Title: Homo sapiens A disintegrin and metalloproteinase with thrombospondin motifs 18 (ADAMTS18) [Q8TE60]

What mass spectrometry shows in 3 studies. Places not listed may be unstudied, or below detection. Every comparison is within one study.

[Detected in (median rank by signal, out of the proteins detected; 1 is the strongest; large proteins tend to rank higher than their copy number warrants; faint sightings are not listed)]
* blood outgrowth endothelial cells; #4000 of 8300 (1 study)
* cardiac endothelial cells; #4700 of 8400 (1 study)
* endothelial colony forming cells; #5100 of 8300 (1 study)
* aortic endothelial cells; #5300 of 8600 (1 study)
* kidney endothelial cells; #5300 of 8500 (1 study)
* liver endothelial cells; #5300 of 8400 (1 study)
* brain endothelial cells; #5700 of 8500 (1 study)
* HUVEC; #5800 of 8500 (1 study)

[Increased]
* hydrogen peroxide (2 h, lysed 24 h later) vs untreated — proliferative early-passage human IMR90 lung fibroblasts — 1.5-fold (n=3)

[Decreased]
* Inflachromene (5 days) vs untreated — proliferative early-passage human IMR90 lung fibroblasts — 7.8-fold (n=3)